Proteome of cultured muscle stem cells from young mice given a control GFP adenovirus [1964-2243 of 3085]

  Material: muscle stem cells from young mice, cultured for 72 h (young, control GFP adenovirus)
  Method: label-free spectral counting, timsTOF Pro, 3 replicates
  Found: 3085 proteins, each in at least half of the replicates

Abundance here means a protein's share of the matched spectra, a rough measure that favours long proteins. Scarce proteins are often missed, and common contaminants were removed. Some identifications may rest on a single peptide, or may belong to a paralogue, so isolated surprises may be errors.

| rank | gene name | accession | protein | share (ppm) |
| --- | --- | --- | --- | --- |
| 1964 | Col5a2 | Q3U962 | Collagen alpha-2(V) chain | 87 |
| 1965 | Paxbp1 | P58501 | PAX3- and PAX7-binding protein 1 | 87 |
| 1966 | Kpna4 | O35343 | Importin subunit alpha-3 | 87 |
| 1967 | Prmt3 | Q922H1 | Protein arginine N-methyltransferase 3 | 87 |
| 1968 | Exosc4 | Q921I9 | Exosome complex component RRP41 | 86 |
| 1969 | Myo10 | F8VQB6 | Unconventional myosin-X | 86 |
| 1970 | Snrpb/Snrpn | P27048 | Small nuclear ribonucleoprotein-associated protein B | 86 |
| 1971 | Cd81 | P35762 | CD81 antigen | 86 |
| 1972 | Tom1l2 | Q5SRX1 | TOM1-like protein 2 | 86 |
| 1973 | Diablo | Q9JIQ3 | Diablo IAP-binding mitochondrial protein | 86 |
| 1974 | Ankrd2 | Q9WV06 | Ankyrin repeat domain-containing protein 2 | 86 |
| 1975 | Lss | Q8BLN5 | Lanosterol synthase | 86 |
| 1976 | Akap8 | Q9DBR0 | A-kinase anchor protein 8 | 86 |
| 1977 | Sumo2 | P61957 | Small ubiquitin-related modifier 2 | 86 |
| 1978 | Ubfd1 | Q78JW9 | Ubiquitin domain-containing protein UBFD1 | 86 |
| 1979 | Parp4 | E9PYK3 | Protein mono-ADP-ribosyltransferase PARP4 | 86 |
| 1980 | Erlin2 | Q8BFZ9 | Erlin-2 | 86 |
| 1981 | S100a13 | P97352 | Protein S100-A13 | 86 |
| 1982 | Poglut1 | Q8BYB9 | Protein O-glucosyltransferase 1 | 86 |
| 1983 | Rgs12 | Q8CGE9 | Regulator of G-protein signaling 12 | 86 |
| 1984 | Cdk18 | Q04899 | Cyclin-dependent kinase 18 | 86 |
| 1985 | Chn1 | Q91V57 | N-chimaerin | 86 |
| 1986 | Txndc9 | Q9CQ79 | Thioredoxin domain-containing protein 9 | 86 |
| 1987 | Pak4 | Q8BTW9 | Serine/threonine-protein kinase PAK 4 | 85 |
| 1988 | Brd4 | Q9ESU6 | Bromodomain-containing protein 4 | 85 |
| 1989 | Ldah | Q8BVA5 | Lipid droplet-associated hydrolase | 85 |
| 1990 | Gcc2 | Q8CHG3 | GRIP and coiled-coil domain-containing protein 2 | 85 |
| 1991 | Pygb | Q8CI94 | Glycogen phosphorylase, brain form | 85 |
| 1992 | Ndufc2 | Q9CQ54 | NADH dehydrogenase [ubiquinone] 1 subunit C2 | 85 |
| 1993 | Cstf2/Cstf2t | Q8BIQ5 | Cleavage stimulation factor subunit 2 | 85 |
| 1994 | Pdlim7 | Q3TJD7 | PDZ and LIM domain protein 7 | 85 |
| 1995 | Qki | Q9QYS9 | KH domain-containing RNA-binding protein QKI | 84 |
| 1996 | Lamp2 | P17047 | Lysosome-associated membrane glycoprotein 2 | 84 |
| 1997 | Nipsnap2 | O55126 | Protein NipSnap homolog 2 | 84 |
| 1998 | Ddx50 | Q99MJ9 | ATP-dependent RNA helicase DDX50 | 84 |
| 1999 | Rrp1b | Q91YK2 | Ribosomal RNA processing protein 1 homolog B | 84 |
| 2000 | M6pr | P24668 | Cation-dependent mannose-6-phosphate receptor | 84 |
| 2001 | Maged1 | Q9QYH6 | Melanoma-associated antigen D1 | 84 |
| 2002 | Hsd17b12 | O70503 | Very-long-chain 3-oxoacyl-CoA reductase | 84 |
| 2003 | Usp24 | B1AY13 | Ubiquitin carboxyl-terminal hydrolase 24 | 84 |
| 2004 | Nol8 | Q3UHX0 | Nucleolar protein 8 | 84 |
| 2005 | Oga | Q9EQQ9 | Protein O-GlcNAcase | 84 |
| 2006 | Map2k2 | Q63932 | Dual specificity mitogen-activated protein kinase kinase 2 | 84 |
| 2007 | Wdr43 | Q6ZQL4 | WD repeat-containing protein 43 | 84 |
| 2008 | Atp5pf | P97450 | ATP synthase peripheral stalk subunit F6, mitochondrial | 84 |
| 2009 | Strip1 | Q8C079 | Striatin-interacting protein 1 | 84 |
| 2010 | Fundc2 | Q9D6K8 | FUN14 domain-containing protein 2 | 84 |
| 2011 | Acadsb | Q9DBL1 | Short/branched chain specific acyl-CoA dehydrogenase, mitochondrial | 84 |
| 2012 | Smyd2 | Q8R5A0 | N-lysine methyltransferase SMYD2 | 84 |
| 2013 | Tor1aip2 | Q8BYU6 | Torsin-1A-interacting protein 2 | 84 |
| 2014 | Ctif | Q6PEE2 | CBP80/20-dependent translation initiation factor | 84 |
| 2015 | Sfr1 | Q8BP27 | Swi5-dependent recombination DNA repair protein 1 homolog | 84 |
| 2016 | Hmgcl | P38060 | Hydroxymethylglutaryl-CoA lyase, mitochondrial | 84 |
| 2017 | Eif2b1 | Q99LC8 | Translation initiation factor eIF2B subunit alpha | 83 |
| 2018 | Smpdl3b | P58242 | Acid sphingomyelinase-like phosphodiesterase 3b | 83 |
| 2019 | Thumpd1 | Q99J36 | THUMP domain-containing protein 1 | 83 |
| 2020 | Zc3h14 | Q8BJ05 | Zinc finger CCCH domain-containing protein 14 | 82 |
| 2021 | Crat | P47934 | Carnitine O-acetyltransferase | 82 |
| 2022 | Dynll1/Dynll2 | P63168 | Dynein light chain 1, cytoplasmic | 82 |
| 2023 | Cdc123 | Q8CII2 | Translation initiation factor eIF2 assembly protein | 82 |
| 2024 | Bcl2l13 | P59017 | Bcl-2-like protein 13 | 82 |
| 2025 | Ranbp9 | P69566 | Ran-binding protein 9 | 82 |
| 2026 | Ufm1 | P61961 | Ubiquitin-fold modifier 1 | 82 |
| 2027 | Bet1 | O35623 | BET1 homolog | 82 |
| 2028 | Adpgk | Q8VDL4 | ADP-dependent glucokinase | 82 |
| 2029 | Msmo1 | Q9CRA4 | Methylsterol monooxygenase 1 | 82 |
| 2030 | Enoph1 | Q8BGB7 | Enolase-phosphatase E1 | 82 |
| 2031 | Ndufs3 | Q9DCT2 | NADH dehydrogenase [ubiquinone] iron-sulfur protein 3, mitochondrial | 82 |
| 2032 | Psap | Q61207 | Prosaposin | 82 |
| 2033 | Rras | P10833 | Ras-related protein R-Ras | 82 |
| 2034 | Cebpz | P53569 | CCAAT/enhancer-binding protein zeta | 82 |
| 2035 | Srrm1 | Q52KI8 | Serine/arginine repetitive matrix protein 1 | 82 |
| 2036 | Uri1 | Q3TLD5 | Unconventional prefoldin RPB5 interactor | 82 |
| 2037 | Dusp3 | Q9D7X3 | Dual specificity protein phosphatase 3 | 82 |
| 2038 | Baz1a | O88379 | Bromodomain adjacent to zinc finger domain protein 1A | 82 |
| 2039 | Msra | Q9D6Y7 | Mitochondrial peptide methionine sulfoxide reductase | 82 |
| 2040 | Tomm40 | Q9QYA2 | Mitochondrial import receptor subunit TOM40 homolog | 82 |
| 2041 | Prkaa1/Prkaa2 | Q5EG47 | 5'-AMP-activated protein kinase catalytic subunit alpha-1 | 82 |
| 2042 | Arpp21 | Q9DCB4 | cAMP-regulated phosphoprotein 21 | 81 |
| 2043 | Ythdf1 | P59326 | YTH domain-containing family protein 1 | 81 |
| 2044 | Snap23 | O09044 | Synaptosomal-associated protein 23 | 81 |
| 2045 | Tnrc6b | Q8BKI2 | Trinucleotide repeat-containing gene 6B protein | 81 |
| 2046 | Baz1b | Q9Z277 | Tyrosine-protein kinase BAZ1B | 80 |
| 2047 | Vac14 | Q80WQ2 | Protein VAC14 homolog | 80 |
| 2048 | Pin4 | Q9CWW6 | Peptidyl-prolyl cis-trans isomerase NIMA-interacting 4 | 80 |
| 2049 | Mrpl15 | Q9CPR5 | Large ribosomal subunit protein uL15m | 80 |
| 2050 | Dhx30 | Q99PU8 | ATP-dependent RNA helicase DHX30 | 80 |
| 2051 | Tfdp1 | Q08639 | Transcription factor Dp-1 | 80 |
| 2052 | Ahctf1 | Q8CJF7 | Protein ELYS | 80 |
| 2053 | Fkbp2 | P45878 | Peptidyl-prolyl cis-trans isomerase FKBP2 | 80 |
| 2054 | Stxbp3 | Q60770 | Syntaxin-binding protein 3 | 80 |
| 2055 | Tmtc3 | Q8BRH0 | Protein O-mannosyl-transferase TMTC3 | 80 |
| 2056 | Pabpn1 | Q8CCS6 | Polyadenylate-binding protein 2 | 80 |
| 2057 | Nol10 | Q5RJG1 | Nucleolar protein 10 | 80 |
| 2058 | Srsf5 | O35326 | Serine/arginine-rich splicing factor 5 | 80 |
| 2059 | Papss1 | Q60967 | Bifunctional 3'-phosphoadenosine 5'-phosphosulfate synthase 1 | 79 |
| 2060 | Mrps22 | Q9CXW2 | Small ribosomal subunit protein mS22 | 79 |
| 2061 | Kiaa1210 | E9Q0C6 | Acrosomal protein KIAA1210 | 79 |
| 2062 | Golga7 | Q91W53 | Golgin subfamily A member 7 | 79 |
| 2063 | Csnk1d/Csnk1e | Q9DC28 | Casein kinase I isoform delta | 79 |
| 2064 | Cux1 | P53564 | Homeobox protein cut-like 1 | 79 |
| 2065 | Cpeb4 | Q7TN98 | Cytoplasmic polyadenylation element-binding protein 4 | 79 |
| 2066 | Sap18 | O55128 | Histone deacetylase complex subunit SAP18 | 78 |
| 2067 | Prim2 | P33610 | DNA primase large subunit | 78 |
| 2068 | Eps15 | P42567 | Epidermal growth factor receptor substrate 15 | 78 |
| 2069 | Xpo4 | Q9ESJ0 | Exportin-4 | 78 |
| 2070 | Eif3k | Q9DBZ5 | Eukaryotic translation initiation factor 3 subunit K | 78 |
| 2071 | Usp4 | P35123 | Ubiquitin carboxyl-terminal hydrolase 4 | 78 |
| 2072 | Ireb2 | Q811J3 | Iron-responsive element-binding protein 2 | 78 |
| 2073 | Mrps26 | Q80ZS3 | Small ribosomal subunit protein mS26 | 78 |
| 2074 | Hm13 | Q9D8V0 | Signal peptide peptidase | 78 |
| 2075 | Ssu72 | Q9CY97 | RNA polymerase II subunit A C-terminal domain phosphatase SSU72 | 78 |
| 2076 | Col3a1 | P08121 | Collagen alpha-1(III) chain | 78 |
| 2077 | Srsf6 | Q3TWW8 | Serine/arginine-rich splicing factor 6 | 77 |
| 2078 | Epn2 | Q8CHU3 | Epsin-2 | 77 |
| 2079 | Pdxk | Q8K183 | Pyridoxal kinase | 77 |
| 2080 | Mcrip1 | Q3UGS4 | Mapk-regulated corepressor-interacting protein 1 | 77 |
| 2081 | Prorsd1 | Q9D820 | Prolyl-tRNA synthetase associated domain-containing protein 1 | 77 |
| 2082 | Aar2 | Q9D2V5 | Protein AAR2 homolog | 77 |
| 2083 | Rbm14 | Q8C2Q3 | RNA-binding protein 14 | 77 |
| 2084 | Atp5mk | Q78IK2 | ATP synthase F(0) complex subunit k, mitochondrial | 77 |
| 2085 | Rpl13a | P19253 | Large ribosomal subunit protein uL13 | 77 |
| 2086 | Cpsf1 | Q9EPU4 | Cleavage and polyadenylation specificity factor subunit 1 | 77 |
| 2087 | Rpl36 | P47964 | Large ribosomal subunit protein eL36 | 77 |
| 2088 | Myom1 | Q62234 | Myomesin-1 | 77 |
| 2089 | Ythdc1 | E9Q5K9 | YTH domain-containing protein 1 | 77 |
| 2090 | Uprt | B1AVZ0 | Uracil phosphoribosyltransferase homolog | 77 |
| 2091 | Itch | Q8C863 | E3 ubiquitin-protein ligase Itchy | 77 |
| 2092 | Dnajc11 | Q5U458 | DnaJ homolog subfamily C member 11 | 77 |
| 2093 | Hip1r | Q9JKY5 | Huntingtin-interacting protein 1-related protein | 77 |
| 2094 | Bphl | Q8R164 | Serine hydrolase BPHL | 77 |
| 2095 | Snx12 | O70493 | Sorting nexin-12 | 77 |
| 2096 | Prrc2a | Q7TSC1 | Protein PRRC2A | 77 |
| 2097 | Rpl24 | Q8BP67 | Large ribosomal subunit protein eL24 | 76 |
| 2098 | Hnrnpul1 | Q8VDM6 | Heterogeneous nuclear ribonucleoprotein U-like protein 1 | 76 |
| 2099 | Ndufa10 | Q99LC3 | NADH dehydrogenase [ubiquinone] 1 alpha subcomplex subunit 10, mitochondrial | 76 |
| 2100 | Commd3 | Q63829 | COMM domain-containing protein 3 | 76 |
| 2101 | Tefm | Q5SSK3 | Transcription elongation factor, mitochondrial | 75 |
| 2102 | Pwp2 | Q8BU03 | Periodic tryptophan protein 2 homolog | 75 |
| 2103 | Atp5po | Q9DB20 | ATP synthase peripheral stalk subunit OSCP, mitochondrial | 75 |
| 2104 | Ints4 | Q8CIM8 | Integrator complex subunit 4 | 75 |
| 2105 | Gse1 | Q3U3C9 | Genetic suppressor element 1 | 75 |
| 2106 | Gmppb | Q8BTZ7 | Mannose-1-phosphate guanylyltransferase catalytic subunit beta | 75 |
| 2107 | Ubl7 | Q91W67 | Ubiquitin-like protein 7 | 75 |
| 2108 | Xpnpep3 | B7ZMP1 | Xaa-Pro aminopeptidase 3 | 75 |
| 2109 | Shmt1 | P50431 | Serine hydroxymethyltransferase, cytosolic | 75 |
| 2110 | Srp14 | P16254 | Signal recognition particle 14 kDa protein | 75 |
| 2111 | Jup | Q02257 | Junction plakoglobin | 75 |
| 2112 | Cbfb | Q08024 | Core-binding factor subunit beta | 75 |
| 2113 | Armc1 | Q9D7A8 | Armadillo repeat-containing protein 1 | 75 |
| 2114 | Mrrf | Q9D6S7 | Ribosome-recycling factor, mitochondrial | 75 |
| 2115 | Timm9 | Q9WV98 | Mitochondrial import inner membrane translocase subunit Tim9 | 75 |
| 2116 | Wdr82 | Q8BFQ4 | WD repeat-containing protein 82 | 75 |
| 2117 | Exosc7 | Q9D0M0 | Exosome complex exonuclease RRP42 | 75 |
| 2118 | Ssr1 | Q9CY50 | Translocon-associated protein subunit alpha | 75 |
| 2119 | Dhrs1 | Q99L04 | Dehydrogenase/reductase SDR family member 1 | 75 |
| 2120 | Ndufa12 | Q7TMF3 | NADH dehydrogenase [ubiquinone] 1 alpha subcomplex subunit 12 | 75 |
| 2121 | Med23 | Q80YQ2 | Mediator of RNA polymerase II transcription subunit 23 | 75 |
| 2122 | Washc5 | Q8C2E7 | WASH complex subunit 5 | 75 |
| 2123 | Rars2 | Q3U186 | Probable arginine--tRNA ligase, mitochondrial | 75 |
| 2124 | Rsad2 | Q8CBB9 | S-adenosylmethionine-dependent nucleotide dehydratase RSAD2 | 75 |
| 2125 | Ikbkg | O88522 | NF-kappa-B essential modulator | 75 |
| 2126 | Adprh | P54923 | ADP-ribosylhydrolase ARH1 | 75 |
| 2127 | Ndufs8 | Q8K3J1 | NADH dehydrogenase [ubiquinone] iron-sulfur protein 8, mitochondrial | 75 |
| 2128 | Lsm14a | Q8K2F8 | Protein LSM14 homolog A | 75 |
| 2129 | Ak3 | Q9WTP7 | GTP:AMP phosphotransferase AK3, mitochondrial | 75 |
| 2130 | Ppan | Q91YU8 | Suppressor of SWI4 1 homolog | 75 |
| 2131 | Thumpd3 | P97770 | tRNA (guanine(6)-N(2))-methyltransferase THUMP3 | 74 |
| 2132 | Mpp1 | P70290 | 55 kDa erythrocyte membrane protein | 74 |
| 2133 | Fkbp11 | Q9D1M7 | Peptidyl-prolyl cis-trans isomerase FKBP11 | 74 |
| 2134 | Msto1 | Q2YDW2 | Protein misato homolog 1 | 74 |
| 2135 | Carm1 | Q9WVG6 | Histone-arginine methyltransferase CARM1 | 74 |
| 2136 | Vamp3 | P63024 | Vesicle-associated membrane protein 3 | 73 |
| 2137 | Ndufs6 | P52503 | NADH dehydrogenase [ubiquinone] iron-sulfur protein 6, mitochondrial | 73 |
| 2138 | Tmem165 | P52875 | Putative divalent cation/proton antiporter TMEM165 | 73 |
| 2139 | Txn2 | P97493 | Thioredoxin, mitochondrial | 73 |
| 2140 | Apoo | Q9DCZ4 | MICOS complex subunit Mic26 | 73 |
| 2141 | Mtpn | P62774 | Myotrophin | 73 |
| 2142 | Qdpr | Q8BVI4 | Dihydropteridine reductase | 73 |
| 2143 | Pex14 | Q9R0A0 | Peroxisomal membrane protein PEX14 | 73 |
| 2144 | Igfals | P70389 | Insulin-like growth factor-binding protein complex acid labile subunit | 73 |
| 2145 | Nmral1 | Q8K2T1 | NmrA-like family domain-containing protein 1 | 73 |
| 2146 | Ralgapb | Q8BQZ4 | Ral GTPase-activating protein subunit beta | 73 |
| 2147 | Hdhd2 | Q3UGR5 | Haloacid dehalogenase-like hydrolase domain-containing protein 2 | 73 |
| 2148 | Emc7 | Q9EP72 | Endoplasmic reticulum membrane protein complex subunit 7 | 73 |
| 2149 | Trmt10c | Q3UFY8 | tRNA methyltransferase 10 homolog C | 73 |
| 2150 | Gpx7 | Q99LJ6 | Glutathione peroxidase 7 | 73 |
| 2151 | Uqcc2 | Q9CQY6 | Ubiquinol-cytochrome c reductase complex assembly factor 2 | 73 |
| 2152 | Safb2 | Q80YR5 | Scaffold attachment factor B2 | 73 |
| 2153 | Fxr2 | Q9WVR4 | RNA-binding protein FXR2 | 73 |
| 2154 | Vta1 | Q9CR26 | Vacuolar protein sorting-associated protein VTA1 homolog | 73 |
| 2155 | Myo1e | E9Q634 | Unconventional myosin-Ie | 73 |
| 2156 | Akr1e2 | Q9DCT1 | 1,5-anhydro-D-fructose reductase | 73 |
| 2157 | Atox1 | O08997 | Copper transport protein ATOX1 | 73 |
| 2158 | Eif4a2 | P10630 | Eukaryotic initiation factor 4A-II | 73 |
| 2159 | Aldh3a2 | P47740 | Aldehyde dehydrogenase family 3 member A2 | 73 |
| 2160 | Tmem214 | Q8BM55 | Transmembrane protein 214 | 73 |
| 2161 | Scaf8/Scaf4 | Q6DID3 | SR-related and CTD-associated factor 8 | 73 |
| 2162 | Oxa1l | Q8BGA9 | Mitochondrial inner membrane protein OXA1L | 73 |
| 2163 | Zc3hav1 | Q3UPF5 | Zinc finger CCCH-type antiviral protein 1 | 73 |
| 2164 | Rb1 | P13405 | Retinoblastoma-associated protein | 73 |
| 2165 | Rpia | P47968 | Ribose-5-phosphate isomerase | 73 |
| 2166 | Adnp | Q9Z103 | Activity-dependent neuroprotector homeobox protein | 73 |
| 2167 | Nfs1 | Q9Z1J3 | Cysteine desulfurase | 73 |
| 2168 | Gamt | O35969 | Guanidinoacetate N-methyltransferase | 72 |
| 2169 | Cep170 | Q6A065 | Centrosomal protein of 170 kDa | 71 |
| 2170 | Rbm7 | Q9CQT2 | RNA-binding protein 7 | 71 |
| 2171 | Rpl37a | P61514 | Large ribosomal subunit protein eL43 | 71 |
| 2172 | Commd2 | Q8BXC6 | COMM domain-containing protein 2 | 71 |
| 2173 | Erlec1 | Q8VEH8 | Endoplasmic reticulum lectin 1 | 71 |
| 2174 | Paip2 | Q9D6V8 | Polyadenylate-binding protein-interacting protein 2 | 71 |
| 2175 | Dnttip2 | Q8R2M2 | Deoxynucleotidyltransferase terminal-interacting protein 2 | 71 |
| 2176 | Mbd3 | Q9Z2D8 | Methyl-CpG-binding domain protein 3 | 71 |
| 2177 | Mecr | Q9DCS3 | Enoyl-[acyl-carrier-protein] reductase, mitochondrial | 71 |
| 2178 | Txnrd3 | Q99MD6 | Thioredoxin reductase 3 | 71 |
| 2179 | Gnl3l | Q6PGG6 | Guanine nucleotide-binding protein-like 3-like protein | 71 |
| 2180 | Pgrmc2 | Q80UU9 | Membrane-associated progesterone receptor component 2 | 71 |
| 2181 | Crtap | Q9CYD3 | Cartilage-associated protein | 71 |
| 2182 | Ckap2 | Q3V1H1 | Cytoskeleton-associated protein 2 | 71 |
| 2183 | Dcun1d1 | Q9QZ73 | DCN1-like protein 1 | 71 |
| 2184 | Ankfy1 | Q810B6 | Rabankyrin-5 | 71 |
| 2185 | Sumf2 | Q8BPG6 | Inactive C-alpha-formylglycine-generating enzyme 2 | 71 |
| 2186 | Cnot10 | Q8BH15 | CCR4-NOT transcription complex subunit 10 | 70 |
| 2187 | Eif1a/Eif1ax | Q60872 | Eukaryotic translation initiation factor 1A | 70 |
| 2188 | Pdcl | Q9DBX2 | Phosducin-like protein | 70 |
| 2189 | Cpped1 | Q8BFS6 | Serine/threonine-protein phosphatase CPPED1 | 69 |
| 2190 | Prp4k | Q61136 | Serine/threonine-protein kinase PRP4 homolog | 69 |
| 2191 | Ik | Q9Z1M8 | Protein Red | 69 |
| 2192 | Tbl3 | Q8C4J7 | Transducin beta-like protein 3 | 69 |
| 2193 | Glg1 | Q61543 | Golgi apparatus protein 1 | 69 |
| 2194 | Anapc7 | Q9WVM3 | Anaphase-promoting complex subunit 7 | 69 |
| 2195 | Kifap3 | P70188 | Kinesin-associated protein 3 | 69 |
| 2196 | Crnkl1 | P63154 | Crooked neck-like protein 1 | 69 |
| 2197 | Cpsf7 | Q8BTV2 | Cleavage and polyadenylation specificity factor subunit 7 | 69 |
| 2198 | Eef1e1 | Q9D1M4 | Eukaryotic translation elongation factor 1 epsilon-1 | 69 |
| 2199 | Stt3b | Q3TDQ1 | Dolichyl-diphosphooligosaccharide--protein glycosyltransferase subunit STT3B | 69 |
| 2200 | Arf6 | P62331 | ADP-ribosylation factor 6 | 69 |
| 2201 | Pstpip2 | Q99M15 | Proline-serine-threonine phosphatase-interacting protein 2 | 69 |
| 2202 | Ascc3 | E9PZJ8 | Activating signal cointegrator 1 complex subunit 3 | 69 |
| 2203 | Map4k4 | P97820 | Mitogen-activated protein kinase kinase kinase kinase 4 | 69 |
| 2204 | Amacr | O09174 | Alpha-methylacyl-CoA racemase | 69 |
| 2205 | H1-1 | P43275 | Histone H1.1 | 69 |
| 2206 | Hsdl2 | Q2TPA8 | Hydroxysteroid dehydrogenase-like protein 2 | 69 |
| 2207 | Acsf3 | Q3URE1 | Malonate--CoA ligase ACSF3, mitochondrial | 69 |
| 2208 | Utp4 | Q8R2N2 | U3 small nucleolar RNA-associated protein 4 homolog | 69 |
| 2209 | Snx3 | O70492 | Sorting nexin-3 | 69 |
| 2210 | Scp2 | P32020 | Sterol carrier protein 2 | 69 |
| 2211 | Fam50a | Q9WV03 | Protein FAM50A | 69 |
| 2212 | Calcoco1 | Q8CGU1 | Calcium-binding and coiled-coil domain-containing protein 1 | 69 |
| 2213 | Scrib | Q80U72 | Protein scribble homolog | 69 |
| 2214 | Cfdp1 | O88271 | Craniofacial development protein 1 | 69 |
| 2215 | Dcp1a | Q91YD3 | mRNA-decapping enzyme 1A | 69 |
| 2216 | Fkbp1a | P26883 | Peptidyl-prolyl cis-trans isomerase FKBP1A | 69 |
| 2217 | Mlh1 | Q9JK91 | DNA mismatch repair protein Mlh1 | 69 |
| 2218 | Vmp1 | Q99KU0 | Vacuole membrane protein 1 | 69 |
| 2219 | Mia2 | Q91ZV0 | Melanoma inhibitory activity protein 2 | 68 |
| 2220 | Arhgef1 | Q61210 | Rho guanine nucleotide exchange factor 1 | 68 |
| 2221 | Mmtag2 | Q99LX5 | Multiple myeloma tumor-associated protein 2 homolog | 68 |
| 2222 | Cd151 | O35566 | CD151 antigen | 68 |
| 2223 | Agk | Q9ESW4 | Acylglycerol kinase, mitochondrial | 68 |
| 2224 | Cog5 | Q8C0L8 | Conserved oligomeric Golgi complex subunit 5 | 68 |
| 2225 | Mtmr1 | Q9Z2C4 | Phosphatidylinositol-3-phosphate phosphatase MTMR1 | 68 |
| 2226 | Polr2c | P97760 | DNA-directed RNA polymerase II subunit RPB3 | 67 |
| 2227 | Paf1 | Q8K2T8 | RNA polymerase II-associated factor 1 homolog | 67 |
| 2228 | Galk1 | Q9R0N0 | Galactokinase | 67 |
| 2229 | Vat1 | Q62465 | Synaptic vesicle membrane protein VAT-1 homolog | 67 |
| 2230 | Nucb2 | P81117 | Nucleobindin-2 | 67 |
| 2231 | Pbrm1 | Q8BSQ9 | Protein polybromo-1 | 67 |
| 2232 | Fech | P22315 | Ferrochelatase, mitochondrial | 67 |
| 2233 | Ints3 | Q7TPD0 | Integrator complex subunit 3 | 67 |
| 2234 | Ddx55 | Q6ZPL9 | ATP-dependent RNA helicase DDX55 | 67 |
| 2235 | Clptm1 | Q8VBZ3 | Putative lipid scramblase CLPTM1 | 67 |
| 2236 | Mrps11 | Q9DCA2 | Small ribosomal subunit protein uS11m | 66 |
| 2237 | Vcpip1 | Q8CDG3 | Deubiquitinating protein VCPIP1 | 66 |
| 2238 | Sra1 | Q80VJ2 | Steroid receptor RNA activator 1 | 66 |
| 2239 | Vti1b | O88384 | Vesicle transport through interaction with t-SNAREs homolog 1B | 66 |
| 2240 | Q8R3Y5 | Q8R3Y5 | Uncharacterized protein C19orf47 homolog | 66 |
| 2241 | Rps27l | Q6ZWY3 | Small ribosomal subunit protein eS27-like | 66 |
| 2242 | Lemd3 | Q9WU40 | Inner nuclear membrane protein Man1 | 66 |
| 2243 | Cops8 | Q8VBV7 | COP9 signalosome complex subunit 8 | 66 |